Glycine max MPN domain-containing protein (LOC100527135)

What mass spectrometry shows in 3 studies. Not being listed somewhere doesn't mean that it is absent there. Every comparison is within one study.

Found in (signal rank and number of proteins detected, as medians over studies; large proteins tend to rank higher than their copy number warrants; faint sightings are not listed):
- alternative protein food; no. 1700 of 4300 (1 study)
- leaf; no. 3200 of 7200 (1 study)
- root; no. 3400 of 5500 (1 study)

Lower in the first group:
- roots including hypocotyl of 4-day-old soybean seedlings, flooding-tolerant mutant line; flooding (2 days) vs non-flooded, in mutant line: 2.9x (n=3)